**Danio rerio ddah1 – N(G),N(G)-dimethylarginine dimethylaminohydrolase 1**

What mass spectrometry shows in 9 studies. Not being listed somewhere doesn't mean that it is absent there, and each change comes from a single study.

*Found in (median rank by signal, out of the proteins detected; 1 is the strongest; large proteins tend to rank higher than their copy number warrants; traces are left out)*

liver | no. 270 of 3000 (2 studies, 150 to 390)
eye | no. 290 of 2700 (1 study)
embryo | no. 1400 of 7700 (1 study)
sperm | no. 1200 of 4700 (1 study)
atrium | no. 1300 of 5300 (1 study)
ventricle | no. 1400 of 5000 (1 study)
larva | no. 1600 of 6000 (1 study)
testis | no. 730 of 1100 (1 study)
larval trunk | no. 3500 of 5700 (1 study)

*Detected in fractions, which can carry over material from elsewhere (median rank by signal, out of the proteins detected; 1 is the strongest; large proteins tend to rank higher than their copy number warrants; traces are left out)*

lens, cortex | no. 410 of 1600 (1 study)